Title: TCDM_13772 Uncharacterized protein in Trypanosoma cruzi

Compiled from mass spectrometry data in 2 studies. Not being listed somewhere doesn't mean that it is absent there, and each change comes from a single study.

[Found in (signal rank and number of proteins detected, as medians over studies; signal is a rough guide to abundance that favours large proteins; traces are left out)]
cultured cells	#1600 of 3500 (2 studies, 1600 to 1700)
cultured cells (Trypanosoma cruzi with Rattus norvegicus)	#2100 of 3100 (1 study)

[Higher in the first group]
metacyclic trypomastigotes vs epimastigotes — Trypanosoma cruzi Sylvio X10 metacyclic trypomastigotes purified from culture vs Trypanosoma cruzi Sylvio X10 epimastigotes from axenic culture — 2.6× (n=4)
amastigotes vs epimastigotes — Trypanosoma cruzi Sylvio X10 amastigotes purified from infected H9-C2 cardiomyocyte cultures vs Trypanosoma cruzi Sylvio X10 epimastigotes from axenic culture — 1.8× (n=4)
cell-derived trypomastigotes vs epimastigotes — Trypanosoma cruzi Sylvio X10 cell culture-derived trypomastigotes from infected H9-C2 cardiomyocyte cultures vs Trypanosoma cruzi Sylvio X10 epimastigotes from axenic culture — 2.4× (n=4)